Mus musculus FACT complex subunit SSRP1 (Ssrp1) (entries 1 to 216 of 433)

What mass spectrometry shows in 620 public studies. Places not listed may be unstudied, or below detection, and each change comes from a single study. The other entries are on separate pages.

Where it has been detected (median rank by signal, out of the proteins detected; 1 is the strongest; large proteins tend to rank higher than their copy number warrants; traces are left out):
- spermatocytes: #210 of 7000 (1 study)
- lymph node T cells: #240 of 7000 (1 study)
- spermatogonia: #220 of 5900 (2 studies, 200 to 240)
- neocortex: #230 of 5100 (1 study)
- activated splenocytes: #240 of 5000 (1 study)
- Th17 cells: #230 of 4600 (2 studies, 67 to 400)
- head: #270 of 5800 (1 study)
- bone marrow pro/pre-B cells: #240 of 4200 (1 study)
- somites: #330 of 7500 (1 study)
- ML-1 cells: #320 of 7000 (1 study)
- anterior presomitic mesoderm: #340 of 7500 (1 study)
- inhibitory forebrain neurons: #240 of 3800 (1 study)
- astrocytes: #360 of 6800 (2 studies, 78 to 640)
- posterior presomitic mesoderm: #390 of 7400 (1 study)
- spinal cord stem cell cultures: #340 of 4900 (1 study)
- activated B cells: #430 of 7800 (2 studies, 420 to 440)
- T cells: #350 of 5100 (4 studies, 160 to 480)
- pluripotent stem cells: #420 of 7000 (1 study)
- lineage-negative bone marrow cells: #320 of 4000 (1 study)
- blood progenitor cells: #470 of 8300 (1 study)
- LLC cells: #380 of 5500 (1 study)
- spleen T cells: #300 of 3300 (1 study)
- spleen B cells: #410 of 5900 (2 studies, 400 to 420)
- Th2 cells: #460 of 7200 (2 studies, 450 to 460)
- CD4+ T cells: #430 of 6100 (9 studies, middle half 320 to 530)
- preMegE bone marrow progenitors: #360 of 4200 (1 study)
- B16-F10 cells: #490 of 7400 (1 study)
- CD8+ T cells: #460 of 6500 (15 studies, middle half 340 to 600)
- T-cell blasts: #380 of 4100 (1 study)
- pancreatic epithelial cells: #440 of 5400 (1 study)
- preCFU-E bone marrow progenitors: #400 of 4400 (1 study)
- embryonic stem cells: #440 of 4900 (26 studies, middle half 350 to 700)
- marginal zone B cells: #440 of 4900 (1 study)
- splenic marginal zone B cells: #440 of 4900 (1 study)
- cytotoxic T cells: #510 of 6600 (5 studies, 420 to 680)
- gastruloids: #450 of 5000 (1 study)
- B cells: #520 of 6000 (3 studies, 480 to 600)
- embryo: #490 of 5400 (2 studies, 280 to 700)
- MH22a cells: #530 of 6300 (1 study)
- pre-B cells: #370 of 3000 (2 studies, 240 to 500)
- IMG microglial cells: #600 of 7700 (2 studies, 590 to 620)
- bone marrow inflammatory monocytes: #570 of 6700 (1 study)
- NSC-34 cells: #550 of 6300 (1 study)
- fibroblasts: #560 of 6400 (2 studies, 520 to 590)
- fetal liver HSPCs: #440 of 3800 (1 study)
- Ba/F3 cells: #500 of 4900 (3 studies, 340 to 620)
- AML cells: #550 of 5600 (1 study)
- mIMCD-3 cells: #520 of 5100 (2 studies, 480 to 560)
- activated CD4+ T cells: #510 of 4600 (2 studies, 410 to 600)
- spinal cord neural stem cells: #550 of 5400 (1 study)
- Neuro-2a cells: #550 of 5200 (4 studies, 410 to 1300)
- spinal cord macrophages: #700 of 8400 (1 study)
- hepatoma cells: #720 of 8600 (1 study)
- thymus: #680 of 7800 (3 studies, 530 to 870)
- N9 microglia: #620 of 6300 (1 study)
- naive CD4+ T cells: #460 of 3500 (4 studies, 340 to 790)
- neural progenitor cells: #380 of 2400 (3 studies, 250 to 870)
- bone marrow monocytes: #500 of 4100 (1 study)
- LSK hematopoietic stem and progenitor cells: #310 of 1500 (1 study)
- B16 cells: #610 of 5600 (1 study)
- muscle satellite cells: #430 of 2700 (1 study)
- natural killer cells: #560 of 4600 (1 study)
- muscle stem cells: #640 of 5900 (2 studies, 200 to 1100)
- MEF cells: #620 of 5100 (1 study)
- MutuDC cells: #710 of 6400 (1 study)
- skin fibroblasts: #670 of 5400 (1 study)
- hematopoietic progenitor cells: #740 of 6600 (1 study)
- neuroblastoma tumor: #840 of 8200 (2 studies, 410 to 1300)
- colon epithelium (Mus musculus with Citrobacter rodentium): #740 of 6300 (1 study)
- CT26 cells: #430 of 2100 (1 study)
- pelvis: #730 of 6100 (1 study)
- Hoxb8-FL cells: #480 of 2600 (1 study)
- forearm bone: #770 of 6400 (1 study)
- blastocyst: #620 of 4200 (5 studies, 520 to 710)
- RAW264.7 cells: #600 of 3800 (6 studies, 380 to 1300)
- forebrain: #850 of 7600 (1 study)
- tail tendon: #470 of 2300 (1 study)
- activated T cells: #470 of 2300 (1 study)
- femur: #780 of 6200 (1 study)
- round spermatids: #770 of 6100 (2 studies, 420 to 1100)
- cortical neurons (Mus musculus with West Nile virus): #700 of 4800 (1 study)
- preosteoclasts: #760 of 5600 (1 study)
- C2C12 cells: #800 of 6100 (2 studies, 590 to 1000)
- calvaria: #690 of 4600 (1 study)
- cardiac outflow tract: #810 of 6200 (1 study)
- dendritic cells: #240 of 560 (1 study)
- iKras PDAC cells: #740 of 5100 (1 study)
- Hoxb8 progenitor cells: #720 of 4800 (1 study)
- splenic CD4+ T cells: #430 of 1700 (1 study)
- cortical cultures (Mus musculus with Human alphaherpesvirus 1): #670 of 4100 (1 study)
- CLU177 cells: #680 of 4100 (1 study)
- cortical neurons: #800 of 5500 (7 studies, 580 to 3200)
- cortical projection neurons: #410 of 1400 (1 study)
- forebrain excitatory neurons: #760 of 4700 (1 study)
- induced regulatory T cells: #690 of 3800 (1 study)
- bEnd.3 cells: #820 of 5300 (2 studies, 810 to 820)
- mini-oocytes: #870 of 6000 (1 study)
- KP-1 cells: #680 of 3600 (1 study)
- immortalized macrophages: #790 of 4900 (1 study)
- MII oocytes: #810 of 5200 (3 studies, 800 to 920)
- spleen: #900 of 6300 (12 studies, middle half 710 to 1300)
- hematopoietic stem cells: #440 of 1500 (3 studies, 300 to 740)
- kidney medullary cells: #740 of 4200 (1 study)
- C2C12 myotubes: #840 of 5400 (2 studies, 460 to 1200)
- kidney glomerulus: #1100 of 8800 (1 study)
- liver-recruited macrophages: #780 of 4600 (1 study)
- late 2-cell embryo: #840 of 5200 (2 studies, 800 to 890)
- lung tumor: #820 of 5000 (2 studies, 330 to 1300)
- γδT17 cells: #910 of 6100 (1 study)
- leukemia stem cells: #920 of 6100 (2 studies, 600 to 1200)
- bone marrow neutrophils: #720 of 3700 (4 studies, 620 to 1100)
- LM3 cells: #900 of 5800 (1 study)
- embryonic fibroblasts: #820 of 4800 (26 studies, middle half 570 to 1400)
- intestinal organoids: #800 of 4600 (3 studies, 630 to 960)
- tenocytes: #940 of 6200 (1 study)
- mammary tumor cells: #630 of 2800 (2 studies, 370 to 890)
- primary myoblasts: #850 of 5000 (2 studies, 750 to 960)
- E0771 cells: #930 of 6000 (1 study)
- full-grown oocytes: #680 of 3200 (2 studies, 440 to 930)
- CGR8 cells: #940 of 6000 (1 study)
- MIN6 cells: #930 of 5600 (2 studies, 680 to 1200)
- BV-2 cells: #970 of 6100 (4 studies, 820 to 1300)
- AML12 cells: #800 of 4100 (3 studies, 610 to 1200)
- ileum: #980 of 6100 (1 study)
- naive CD8+ T cells: #870 of 4700 (2 studies, 710 to 1000)
- GT1-7 cells: #820 of 4200 (1 study)
- oocytes and preimplantation embryos: #650 of 2600 (1 study)
- cortical thymic epithelial cells: #690 of 2900 (1 study)
- late 1-cell embryo: #930 of 5200 (2 studies, 880 to 980)
- embryo head: #1100 of 7400 (1 study)
- colon (Mus musculus with Citrobacter rodentium): #890 of 4700 (1 study)
- saliva: #680 of 2700 (1 study)
- bone marrow stromal cells: #370 of 800 (1 study)
- neural stem cells: #780 of 3600 (4 studies, 590 to 970)
- MPC3 cells: #670 of 2500 (1 study)
- forepaw: #790 of 3500 (1 study)
- Pfa1 embryonic fibroblasts: #580 of 1900 (1 study)
- ovary: #1100 of 6900 (2 studies, 1100 to 1200)
- lung adenocarcinoma cells: #1000 of 5500 (1 study)
- cone photoreceptors: #460 of 1100 (1 study)
- mast cells: #1100 of 6600 (1 study)
- morula: #690 of 2400 (4 studies, 610 to 1100)
- microglia: #1100 of 6000 (9 studies, middle half 640 to 1300)
- back skin: #860 of 3600 (1 study)
- NIH-3T3 cells: #980 of 4600 (8 studies, middle half 870 to 1400)
- macrophages: #1100 of 5500 (2 studies, 650 to 1600)
- lung fibroblasts: #1300 of 7100 (1 study)
- peritoneal exudate cells: #1100 of 4700 (1 study)
- bone marrow-derived macrophages: #1100 of 5100 (11 studies, middle half 770 to 1600)
- 8-cell embryo: #670 of 1900 (4 studies, 640 to 750)
- distal colon: #1200 of 6000 (1 study)
- germinal vesicle oocytes: #950 of 3800 (2 studies, 810 to 1100)
- osteoclasts: #910 of 3400 (1 study)
- intestinal crypt (Paneth cell-enriched): #490 of 1000 (1 study)
- neural retina: #1200 of 6200 (2 studies, 1100 to 1300)
- BMA3.1A7 cells: #1200 of 5500 (1 study)
- cortical cultures: #810 of 2700 (2 studies, 740 to 870)
- proximal colon: #1200 of 5900 (1 study)
- retinal progenitor cells: #1100 of 4700 (1 study)
- gastric epithelial cells: #1000 of 4400 (1 study)
- immortalized bone marrow-derived macrophages: #1100 of 4400 (5 studies, 590 to 1300)
- podocytes: #1200 of 5500 (2 studies, 1100 to 1300)
- Y1 cells: #950 of 3400 (1 study)
- pancreatic cancer organoids: #1200 of 5100 (1 study)
- small cell lung cancer cells: #1200 of 5700 (1 study)
- mesangial cells: #980 of 3500 (1 study)
- dorsal root ganglion macrophages: #720 of 1900 (1 study)
- testis: #1200 of 5500 (8 studies, middle half 1100 to 1700)
- paw skin: #1400 of 6900 (2 studies, 1400 to 1500)
- jejunum: #1300 of 5400 (3 studies, 1100 to 1400)
- peritoneal mast cells: #1200 of 4700 (1 study)
- 2-cell embryo: #750 of 1800 (2 studies, 740 to 750)
- bone marrow: #890 of 2600 (5 studies, 480 to 2000)
- nucleus pulposus: #1100 of 4300 (1 study)
- glomerular endothelial cells: #1100 of 4000 (1 study)
- liver sinusoidal endothelial cells: #1400 of 6500 (1 study)
- J774A.1 cells: #1400 of 5900 (1 study)
- primary neurons: #1700 of 9200 (1 study)
- 1-cell embryo: #800 of 2000 (2 studies, 790 to 820)
- Pfa1 cells: #1100 of 4100 (1 study)
- NCU10K cells: #1100 of 3600 (1 study)
- blood myeloid cells: #1400 of 6000 (1 study)
- lung neutrophils: #1200 of 4000 (2 studies, 1000 to 1300)
- lung tumor-derived cells: #800 of 1800 (1 study)
- pancreatic islets: #1400 of 5900 (5 studies, 1200 to 1700)
- oocytes: #1100 of 3600 (5 studies, 570 to 1300)
- 4-cell embryo: #790 of 1700 (4 studies, 670 to 870)
- large intestine: #1600 of 7300 (1 study)
- small intestine: #1500 of 6000 (2 studies, 1400 to 1600)
- sublingual gland: #1200 of 3900 (1 study)
- C2C12 myoblasts: #810 of 1700 (1 study)
- intestinal villus: #630 of 1000 (1 study)
- Hepa 1-6 cells: #1600 of 6100 (2 studies)
- lymph node fibroblastic reticular cells: #1100 of 2800 (1 study)
- metaphase II oocytes: #840 of 1600 (1 study)
- reprogrammed hepatocytes: #1300 of 3800 (1 study)
- peritoneal macrophages: #1700 of 6800 (1 study)
- cortical GFP-negative cells: #1300 of 3900 (2 studies, 1000 to 1600)
- bone marrow-derived dendritic cells: #1200 of 3200 (1 study)
- pancreatic cancer cells: #1800 of 7100 (1 study)
- pericytes: #1500 of 5000 (1 study)
- thoracic aorta: #1900 of 7900 (1 study)
- splenic red pulp macrophages: #1700 of 6400 (1 study)
- KPK cells: #1300 of 3700 (1 study)
- pancreas: #1900 of 7400 (2 studies, 1700 to 2100)
- alveolar macrophages: #1400 of 4000 (1 study)
- submandibular gland: #1400 of 3900 (1 study)
- cultured microglia: #1900 of 7000 (1 study)
- intestine: #2000 of 7600 (3 studies, 1900 to 2300)
- colon epithelial cells: #1700 of 5800 (4 studies, 880 to 2100)
- glomeruli: #2300 of 9700 (1 study)
- small intestine epithelium: #1500 of 4200 (2 studies, 1500 to 1600)
- stomach: #2100 of 7700 (3 studies, 1500 to 2500)
- colon crypt stem cells: #950 of 1600 (1 study)
- blood basophils: #1500 of 3700 (1 study)
- intestinal crypts: #1500 of 3800 (2 studies, 580 to 2400)